## PXDN Peroxidasin, Equus caballus

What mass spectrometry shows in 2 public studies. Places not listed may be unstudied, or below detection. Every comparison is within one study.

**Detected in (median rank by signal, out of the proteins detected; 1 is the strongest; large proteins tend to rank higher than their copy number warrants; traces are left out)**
myofibroblasts | #170 of 3200 (1 study)
deep digital flexor tendon | #2500 of 3900 (1 study)

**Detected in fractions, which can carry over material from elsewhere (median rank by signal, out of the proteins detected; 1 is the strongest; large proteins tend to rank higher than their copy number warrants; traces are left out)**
co-culture, culture medium | #17 of 600 (1 study)
myofibroblasts, culture medium | #20 of 610 (1 study)
endometrial mesenchymal stem cells, culture medium | #36 of 230 (1 study)

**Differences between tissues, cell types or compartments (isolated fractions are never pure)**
Equus caballus | deep digital flexor tendon vs common digital extensor tendon | 1.9× higher (n=19)